== Equus caballus MAP4 (Microtubule-associated protein) ==

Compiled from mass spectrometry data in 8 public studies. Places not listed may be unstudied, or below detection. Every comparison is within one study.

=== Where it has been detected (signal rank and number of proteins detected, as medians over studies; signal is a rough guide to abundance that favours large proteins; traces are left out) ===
* myofibroblasts	rank 61 of 3200 (1 study)
* superficial digital flexor tendon	rank 190 of 4600 (1 study)
* deep digital flexor tendon	rank 200 of 3900 (1 study)
* right ventricle	rank 230 of 4600 (1 study)
* common digital extensor tendon	rank 250 of 3800 (1 study)
* dental pulp	rank 160 of 880 (1 study)
* left ventricle	rank 460 of 3600 (2 studies, 230 to 700)
* right atrium	rank 550 of 3900 (2 studies, 200 to 900)
* left atrium	rank 560 of 3100 (3 studies, 260 to 950)
* endometrium	rank 500 of 2000 (1 study)
* articular cartilage	rank 730 of 3000 (1 study)